**Zymomonas mobilis ZMO1322 Two component transcriptional regulator, winged helix family**

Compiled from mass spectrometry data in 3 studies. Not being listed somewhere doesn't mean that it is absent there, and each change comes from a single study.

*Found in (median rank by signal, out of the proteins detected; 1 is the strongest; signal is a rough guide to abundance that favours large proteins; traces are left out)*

- cultured cells — rank 990 of 1400 (1 study)

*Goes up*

- cell pellets of Zymomonas mobilis ZM4 expressing Caulobacter crescentus glycosyl hydrolase GH3 | cellobiose-adapted growth vs glucose growth | 1.5× (n=3)
- Zymomonas mobilis ZM4 cells grown in rich medium with glucose | aerobic vs anaerobic growth, rich medium, stationary phase | 1.7× (n=3)